# Zea mays LOC103625973 – Heat shock 70 kDa protein 6 chloroplastic [A0A1D6GK64]

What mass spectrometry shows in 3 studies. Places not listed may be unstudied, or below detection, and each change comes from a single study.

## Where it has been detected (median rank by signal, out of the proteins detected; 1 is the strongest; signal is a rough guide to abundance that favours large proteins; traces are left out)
• leaf (Zea mays with Bipolaris maydis)	no. 260 of 680 (1 study)
• leaf	no. 540 of 1500 (2 studies, 350 to 720)
• root	no. 600 of 990 (1 study)